Title: Bos taurus COPS7B – COP9 signalosome complex subunit 7b

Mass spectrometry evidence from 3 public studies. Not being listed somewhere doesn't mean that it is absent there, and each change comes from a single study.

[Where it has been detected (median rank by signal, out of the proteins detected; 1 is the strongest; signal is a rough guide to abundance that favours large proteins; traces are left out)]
• submandibular gland  #670 of 3100 (1 study)
• testis  #1900 of 4400 (1 study)
• cumulus cells  #1500 of 2100 (1 study)